**ATP1A1 Sodium/potassium-transporting ATPase subunit alpha-1 in Homo sapiens [P05023] (entries 1 to 287 of 1436)**

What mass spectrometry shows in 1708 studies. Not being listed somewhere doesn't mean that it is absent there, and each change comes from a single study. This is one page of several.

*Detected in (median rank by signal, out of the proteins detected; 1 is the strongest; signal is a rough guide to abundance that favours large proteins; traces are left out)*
- K029A cells	no. 7 of 6600 (1 study)
- OMM2.3 cells	no. 11 of 3300 (1 study)
- premotor cortex	no. 13 of 3700 (1 study)
- temporal cortex	no. 16 of 4800 (2 studies, 10 to 21)
- kidney tubulointerstitium	no. 23 of 6800 (1 study)
- kidney tubules	no. 20 of 5000 (1 study)
- tubulointerstitium	no. 13 of 1300 (1 study)
- GP2d cells	no. 30 of 6200 (1 study)
- proximal tubular epithelial cells	no. 33 of 6400 (1 study)
- transplanted colon organoids	no. 32 of 4700 (1 study)
- colon goblet cells	no. 41 of 6800 (1 study)
- kidney cortex	no. 28 of 3100 (3 studies, 8 to 560)
- SW1463 cells	no. 48 of 8600 (1 study)
- NUGC-4 cells	no. 26 of 2300 (1 study)
- COR-L24 cells	no. 51 of 8500 (1 study)
- ileal surface epithelium	no. 18 of 1100 (1 study)
- UPMM3 cells	no. 32 of 3200 (1 study)
- cultured breast cell line	no. 47 of 6900 (1 study)
- small intestine epithelium	no. 18 of 890 (1 study)
- parietal cortex	no. 37 of 3700 (1 study)
- induced hepatocytes	no. 48 of 5900 (1 study)
- MKN45 cells	no. 31 of 2400 (1 study)
- HFE145 cells	no. 31 of 2400 (1 study)
- cervical squamous cell carcinoma cells	no. 52 of 6300 (1 study)
- KM12C cells	no. 56 of 6800 (1 study)
- Hs 578T cells	no. 52 of 5800 (1 study)
- nasal epithelium ALI culture (Homo sapiens with Severe acute respiratory syndrome coronavirus 2)	no. 45 of 4300 (1 study)
- patient-derived tumoroids	no. 56 of 6600 (1 study)
- UPMM2 cells	no. 38 of 3000 (1 study)
- occipital cortex	no. 43 of 3800 (1 study)
- craniopharyngioma	no. 42 of 3600 (1 study)
- nasal epithelium ALI culture	no. 46 of 4300 (1 study)
- SK-MEL-28 cells	no. 60 of 7000 (2 studies, 49 to 70)
- HBLAK cells	no. 36 of 2400 (1 study)
- N/TERT-1 keratinocytes	no. 61 of 6900 (1 study)
- cerebellum	no. 45 of 3700 (5 studies, 39 to 53)
- small airway	no. 38 of 2600 (1 study)
- RERF-LC-KJ cells	no. 45 of 3300 (1 study)
- honeycomb cyst airway	no. 47 of 3500 (1 study)
- terminal ileum	no. 31 of 1500 (1 study)
- white matter	no. 36 of 2000 (6 studies, 31 to 110)
- LM2 cells	no. 71 of 7400 (1 study)
- HepAD38 cells	no. 55 of 4400 (1 study)
- cerebral cortex	no. 58 of 4600 (6 studies, 20 to 330)
- JJN-3 cells	no. 78 of 8400 (1 study)
- frontal cortex	no. 51 of 3500 (6 studies, 36 to 130)
- prefrontal cortex	no. 35 of 1600 (3 studies, 30 to 220)
- RT-112 cells	no. 44 of 2600 (1 study)
- brain parenchyma	no. 21 of 570 (1 study)
- ileum	no. 53 of 3500 (1 study)
- pancreatic neuroendocrine neoplasm	no. 75 of 7000 (1 study)
- bladder cancer cell lines	no. 64 of 4900 (1 study)
- osteoblasts	no. 79 of 7100 (1 study)
- KM12SM cells	no. 77 of 6700 (1 study)
- MDA-MB-468 cells	no. 74 of 6200 (4 studies, 45 to 97)
- NCM460 cells	no. 35 of 1300 (1 study)
- prostate tumor xenograft	no. 37 of 1500 (1 study)
- perirhinal cortex	no. 67 of 4900 (1 study)
- iPSC-derived cardioids	no. 65 of 4600 (1 study)
- OKF6/TERT1 cells	no. 62 of 4100 (1 study)
- HaCaT cells (Homo sapiens with Human alphaherpesvirus 1)	no. 74 of 5800 (1 study)
- KM12L4a cells	no. 74 of 5600 (1 study)
- LS1034 cells	no. 88 of 7900 (1 study)
- WM239A cells	no. 84 of 7200 (1 study)
- gastric cancer cell lines	no. 87 of 7500 (1 study)
- stool	no. 20 of 370 (1 study)
- brain	no. 59 of 3200 (8 studies, middle half 28 to 95)
- PSN1 cells	no. 98 of 8900 (1 study)
- dentate gyrus	no. 73 of 4900 (1 study)
- SU.86.86 cells	no. 97 of 7900 (1 study)
- hepatic progenitor cells	no. 64 of 3400 (1 study)
- colorectal adenoma	no. 80 of 5200 (2 studies, 56 to 100)
- VM-Cub-1 cells	no. 54 of 2400 (1 study)
- MDA-MB-435 cells	no. 50 of 2000 (1 study)
- NUGC cells	no. 53 of 2200 (1 study)
- intestinal organoid monolayers (Homo sapiens with microbial community)	no. 89 of 6300 (1 study)
- iPSC-derived retinal pigment epithelium	no. 98 of 7600 (1 study)
- tumor	no. 89 of 6200 (1 study)
- ascending colon	no. 54 of 2300 (1 study)
- SW480 and SW620 cells	no. 69 of 3700 (1 study)
- trophoblast stem cells	no. 76 of 4400 (1 study)
- motor cortex	no. 64 of 3000 (1 study)
- iris	no. 61 of 2800 (1 study)
- MEL202 R625G-DEG cells	no. 100 of 7900 (1 study)
- Huh7 cells (Homo sapiens with MERS coronavirus)	no. 98 of 6900 (1 study)
- medulla oblongata	no. 64 of 2900 (1 study)
- Caco-2 cells (Homo sapiens with Severe acute respiratory syndrome coronavirus 2)	no. 84 of 5100 (4 studies, 49 to 160)
- SaOS-2 cells	no. 88 of 5400 (2 studies, 57 to 120)
- SNU-C5 cells (Homo sapiens with Escherichia coli)	no. 110 of 9100 (1 study)
- hippocampal graft (Homo sapiens with Mus musculus)	no. 100 of 7600 (1 study)
- giant cell tumor of bone cells	no. 100 of 7000 (1 study)
- 3D bone model	no. 70 of 3300 (1 study)
- urothelial tumoroids	no. 75 of 3800 (1 study)
- naive pluripotent stem cells	no. 80 of 4300 (1 study)
- NCI-H292 cells	no. 55 of 2000 (1 study)
- kidney	no. 64 of 2700 (10 studies, middle half 35 to 140)
- enteroids	no. 98 of 6300 (1 study)
- jejunal enterocytes	no. 97 of 6200 (1 study)
- 451Lu cells	no. 78 of 4000 (1 study)
- KYSE-270 cells	no. 110 of 8300 (1 study)
- retinal pigment epithelium	no. 100 of 7100 (1 study)
- Huh7 cells (Homo sapiens with SARS coronavirus)	no. 100 of 6500 (1 study)
- SNU-C5 cells	no. 110 of 8000 (1 study)
- 1BR3-hTERT cells	no. 110 of 7400 (1 study)
- pheochromocytoma cells	no. 76 of 3600 (1 study)
- NCI-H838 cells	no. 71 of 3100 (1 study)
- 92-1 cells	no. 69 of 2900 (1 study)
- SW1710 cells	no. 65 of 2500 (1 study)
- breast cell lines	no. 64 of 2300 (1 study)
- cardiac microtissue	no. 76 of 3300 (1 study)
- LS180 cells	no. 140 of 11000 (1 study)
- Flp-In T-REx 293 cells	no. 130 of 8300 (1 study)
- TT cells	no. 120 of 8100 (1 study)
- MFM223 and MDA-MB-231 cells	no. 120 of 6900 (1 study)
- pericytes	no. 110 of 6500 (1 study)
- SiHa cells (Homo sapiens with Human papillomavirus type 16)	no. 89 of 3900 (1 study)
- DKFZ-BT66 cells	no. 110 of 5700 (1 study)
- UMRC-2 cells	no. 71 of 2400 (1 study)
- MKL-1 cells (Homo sapiens with Merkel cell polyomavirus)	no. 91 of 3900 (1 study)
- colon mucosa	no. 90 of 3700 (4 studies, 59 to 170)
- temporal lobe	no. 90 of 3800 (1 study)
- kidney tubular epithelial cells	no. 140 of 9200 (1 study)
- jejunal mucosa	no. 120 of 6400 (1 study)
- brainstem	no. 95 of 4000 (1 study)
- internal thoracic artery endothelial cells	no. 83 of 3000 (1 study)
- LS174T cells	no. 100 of 4700 (2 studies, 95 to 120)
- temporal artery	no. 100 of 4200 (1 study)
- osteosarcoma cells	no. 130 of 7100 (1 study)
- urothelial tumor cells	no. 96 of 3700 (1 study)
- cardiac organoids	no. 110 of 5200 (2 studies, 81 to 150)
- proximal colon	no. 62 of 1600 (1 study)
- SF188 cells	no. 83 of 2800 (1 study)
- BPH1 cells	no. 63 of 1600 (1 study)
- H292 cells	no. 65 of 1700 (1 study)
- hepatocyte-like cells	no. 92 of 3300 (1 study)
- U251 cells	no. 120 of 5400 (3 studies, 88 to 160)
- brain capillary	no. 32 of 390 (1 study)
- 1411H cells	no. 74 of 2100 (1 study)
- colon organoids	no. 94 of 3300 (3 studies, 78 to 320)
- renal proximal tubular epithelial cells	no. 140 of 7500 (1 study)
- dorsolateral prefrontal cortex	no. 88 of 2800 (1 study)
- renal proximal tubular epithelial cells (Homo sapiens with BK polyomavirus)	no. 140 of 7500 (1 study)
- HCCLM3 cells	no. 130 of 5800 (1 study)
- RMG-1 cells	no. 84 of 2500 (1 study)
- SW480 cells	no. 140 of 6700 (8 studies, middle half 110 to 180)
- distal colon	no. 67 of 1600 (1 study)
- HFFF2 cells (Homo sapiens with Human betaherpesvirus 5)	no. 140 of 6800 (1 study)
- iPSC-derived cardiac cells	no. 140 of 6800 (1 study)
- T2 cells	no. 120 of 4700 (1 study)
- pericytes (Homo sapiens with Human immunodeficiency virus 1 with Severe acute respiratory syndrome coronavirus 2)	no. 140 of 6500 (1 study)
- astrocytes (Homo sapiens with Human immunodeficiency virus 1 with Severe acute respiratory syndrome coronavirus 2)	no. 130 of 5600 (1 study)
- astrocytes (Homo sapiens with Severe acute respiratory syndrome coronavirus 2)	no. 130 of 5600 (1 study)
- KBM-7 cells	no. 150 of 7500 (1 study)
- retina	no. 110 of 4100 (2 studies, 99 to 120)
- pericytes (Homo sapiens with Severe acute respiratory syndrome coronavirus 2)	no. 140 of 6500 (1 study)
- liver sinusoidal endothelial cells	no. 150 of 6800 (1 study)
- ABC-1 cells	no. 100 of 3300 (1 study)
- SK-MEL-2 cells	no. 140 of 6600 (1 study)
- colorectal tumor	no. 110 of 4000 (5 studies, 64 to 200)
- valve interstitial cells	no. 160 of 7600 (1 study)
- HFF-1 cells (Homo sapiens with Human betaherpesvirus 5)	no. 130 of 5100 (1 study)
- MCF7 and T47D cells	no. 150 of 7400 (1 study)
- A549-hACE2 cells	no. 150 of 6700 (1 study)
- GAMG cells	no. 150 of 7000 (2 studies, 95 to 210)
- PEO1 cells	no. 140 of 6300 (1 study)
- A549-hACE2 cells (Homo sapiens with Severe acute respiratory syndrome coronavirus 2)	no. 150 of 6700 (1 study)
- HK-2 cells (Homo sapiens with Severe acute respiratory syndrome coronavirus 2)	no. 120 of 4300 (1 study)
- CaOV3 cells	no. 130 of 5000 (1 study)
- low-grade serous ovarian carcinoma cell lines	no. 140 of 5500 (1 study)
- SUIT-2.028 cells	no. 77 of 1700 (1 study)
- A-498 cells	no. 160 of 7400 (1 study)
- LNCaP cells	no. 130 of 5000 (8 studies, middle half 97 to 160)
- Huh7 cells	no. 150 of 6500 (14 studies, middle half 84 to 280)
- Huh7 cells (Homo sapiens with Severe acute respiratory syndrome coronavirus 2)	no. 140 of 5900 (2 studies, 140 to 150)
- SW1990 cells	no. 160 of 7000 (1 study)
- PeTa cells	no. 120 of 3700 (1 study)
- pancreatic ductal adenocarcinoma cells	no. 72 of 1400 (1 study)
- granulosa cells	no. 120 of 4000 (4 studies, 110 to 200)
- OE19 cells	no. 110 of 3200 (1 study)
- LPS141 cells	no. 160 of 6600 (1 study)
- ovarian clear cell carcinoma cells	no. 150 of 6100 (1 study)
- BeWo b30 cells	no. 120 of 4000 (1 study)
- stem cell-derived cardiomyocyte aggregates	no. 120 of 4000 (1 study)
- testis	no. 150 of 5700 (1 study)
- ovarian carcinoma	no. 130 of 4400 (1 study)
- colon	no. 130 of 4300 (9 studies, middle half 92 to 130)
- Ewing sarcoma cells	no. 170 of 7300 (1 study)
- KM12 cells	no. 140 of 5500 (2 studies, 59 to 230)
- glioblastoma stem cells	no. 110 of 2900 (2 studies, 43 to 170)
- SKOV3-IP1 cells	no. 160 of 6300 (1 study)
- MCF7-TR cells	no. 70 of 1300 (1 study)
- WI-38 cells	no. 99 of 2500 (1 study)
- CuFi-5 cells	no. 120 of 3700 (1 study)
- OV231 cells	no. 170 of 7200 (1 study)
- sensorimotor cortex	no. 110 of 3200 (1 study)
- Hs 766T cells	no. 100 of 2700 (1 study)
- A431 cells	no. 160 of 6200 (4 studies, 61 to 260)
- ARPE-19 cells	no. 160 of 6600 (2 studies, 66 to 260)
- 293T cells	no. 150 of 5400 (2 studies, 95 to 200)
- Calu-3 cells	no. 180 of 7400 (2 studies, 79 to 270)
- embryoid bodies	no. 170 of 7200 (1 study)
- cultured cancer cells	no. 190 of 8300 (1 study)
- ML-2 cells	no. 160 of 5800 (1 study)
- Calu-3 cells (Homo sapiens with Severe acute respiratory syndrome coronavirus 2)	no. 180 of 7400 (4 studies, 77 to 280)
- UPMD2 cells	no. 120 of 3200 (1 study)
- OECM-1 cells	no. 170 of 6700 (1 study)
- Caco-2 cells	no. 140 of 4500 (7 studies, 56 to 1200)
- NCI-H660 cells	no. 200 of 9500 (1 study)
- NCI-H1568 cells	no. 180 of 7200 (1 study)
- JHOC-5 cells	no. 180 of 6900 (2 studies, 150 to 200)
- HLE-B3 cells	no. 140 of 4600 (1 study)
- PLB-985 cells	no. 160 of 5900 (1 study)
- CHME3 cells	no. 130 of 3800 (1 study)
- pleura	no. 160 of 5500 (1 study)
- substantia nigra	no. 120 of 3200 (4 studies, 27 to 200)
- EA.hy926 cells	no. 190 of 7900 (2 studies, 75 to 310)
- hippocampus	no. 140 of 4100 (4 studies, 96 to 320)
- MNT-1 cells	no. 160 of 5800 (2 studies, 110 to 220)
- placenta barrier model	no. 180 of 7000 (1 study)
- LX-2 cells	no. 190 of 7300 (2 studies, 81 to 290)
- HFFF2 cells	no. 180 of 6700 (1 study)
- nasal mucosa	no. 110 of 2400 (2 studies, 71 to 140)
- adipose tissue mast cells	no. 120 of 3000 (1 study)
- mitral valve	no. 120 of 3000 (1 study)
- bile duct	no. 120 of 2800 (2 studies, 62 to 170)
- PL-21 cells	no. 170 of 5700 (1 study)
- anterior lens capsule	no. 160 of 5500 (1 study)
- myospheres	no. 110 of 2500 (1 study)
- pancreatic islets	no. 160 of 4700 (3 studies, 140 to 240)
- ERα-CALUX cells	no. 160 of 4700 (1 study)
- Ishikawa cells	no. 170 of 5400 (2 studies, 65 to 270)
- iPSC-derived cardiomyocytes	no. 160 of 4600 (8 studies, middle half 85 to 180)
- SD-1 cells	no. 170 of 5700 (1 study)
- GSC456 glioblastoma stem cells	no. 190 of 7000 (1 study)
- NCI-H23 cells	no. 170 of 5400 (2 studies, 170 to 180)
- intestinal epithelial cell monolayers	no. 170 of 5500 (1 study)
- exocrine pancreas	no. 180 of 5800 (2 studies, 110 to 250)
- metastatic tumor	no. 110 of 2100 (1 study)
- epithelium overlying fibroblastic foci	no. 120 of 2500 (1 study)
- pancreatic duct-like organoids	no. 170 of 5200 (2 studies, 140 to 200)
- MDA-MB-231-LM2 cells	no. 180 of 5600 (1 study)
- HEK293T cells (Homo sapiens with Severe acute respiratory syndrome coronavirus 2)	no. 170 of 5200 (1 study)
- H4 neuroglioma cells	no. 140 of 3500 (1 study)
- NB1 cells	no. 220 of 8300 (2 studies, 140 to 300)
- A673 cells	no. 180 of 5900 (2 studies, 30 to 340)
- pancreatic stroma	no. 110 of 2000 (1 study)
- hCMEC/D3 cells	no. 180 of 5500 (2 studies, 73 to 290)
- iPSC-derived astrocytes (Homo sapiens with JC polyomavirus)	no. 210 of 7600 (1 study)
- glioblastoma tumor	no. 140 of 3100 (1 study)
- U-87 MG cells	no. 170 of 5200 (4 studies, 140 to 220)
- dermal microvascular endothelial cells	no. 200 of 6700 (2 studies, 75 to 320)
- ovarian tumor	no. 210 of 7300 (3 studies, 200 to 340)
- tumor pericytes	no. 180 of 5600 (1 study)
- MD55A3 cells	no. 220 of 7700 (1 study)
- low-grade serous ovarian cancer cells	no. 140 of 3400 (1 study)
- HSMM-C3 cells	no. 160 of 4100 (1 study)
- liver metastasis	no. 210 of 7000 (1 study)
- A549 cells (Homo sapiens with Human adenovirus C serotype 5)	no. 180 of 5600 (1 study)
- NALM-6 cells	no. 220 of 8100 (1 study)
- 293T cells (Homo sapiens with Severe acute respiratory syndrome coronavirus 2)	no. 220 of 7600 (1 study)
- hepatic stellate cells	no. 200 of 6400 (1 study)
- PNT1A cells	no. 180 of 5300 (1 study)
- LN-229 cells	no. 130 of 2900 (1 study)
- Ewing sarcoma xenograft tumors (Homo sapiens with Mus musculus)	no. 190 of 5600 (1 study)
- urothelial cells	no. 220 of 7500 (1 study)
- Merkel cell carcinoma xenograft tumor (Homo sapiens with Mus musculus)	no. 260 of 11000 (1 study)
- KG-1a cells	no. 200 of 6000 (1 study)
- OCI-Ly1 cells	no. 230 of 7900 (1 study)
- HBEC3-KT cells	no. 170 of 4600 (1 study)
- lymphoblastoid cells	no. 150 of 3600 (2 studies, 140 to 160)
- MRC-5 cells (Homo sapiens with Simian adenovirus Y25 with Severe acute respiratory syndrome coronavirus 2)	no. 200 of 5900 (1 study)
- pancreatic stellate cells	no. 170 of 4200 (1 study)
- A1847 cells	no. 170 of 4400 (1 study)
- urothelial cells (Homo sapiens with BK polyomavirus)	no. 230 of 7500 (1 study)
- middle temporal gyrus	no. 150 of 3200 (1 study)
- Tig120 fibroblasts	no. 160 of 3500 (1 study)
- OVSAHO cells	no. 190 of 5000 (1 study)
- skin mast cells	no. 140 of 2900 (1 study)
- air-liquid interface bronchial epithelial cultures (Homo sapiens with Rhinovirus C)	no. 120 of 1900 (1 study)
- SCC13 cells	no. 180 of 4400 (1 study)
- MDA-MB-231 cells	no. 170 of 4200 (39 studies, middle half 98 to 280)
- patient-derived glioblastoma cells	no. 170 of 4100 (1 study)
- astrocytes	no. 170 of 4000 (3 studies, 160 to 230)
- IGROV1 cells	no. 190 of 5200 (1 study)
- WM-266-4 cells	no. 130 of 2500 (1 study)
- Mono-Mac-6 cells	no. 210 of 6000 (1 study)
- HCT116 cells	no. 200 of 5400 (30 studies, middle half 160 to 280)